# Mus musculus Alpha-defensin 2 (Defa2)

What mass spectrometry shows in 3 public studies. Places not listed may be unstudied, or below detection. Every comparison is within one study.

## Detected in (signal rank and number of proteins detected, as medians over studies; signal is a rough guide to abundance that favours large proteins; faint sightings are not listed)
- cecal contents (microbial community with Mus musculus) — rank 40 of 1800 (1 study)
- Paneth cells — rank 93 of 4600 (1 study)
- small intestine — rank 120 of 6900 (1 study)
- Paneth cells (Mus musculus with Salmonella enterica) — rank 110 of 4600 (1 study)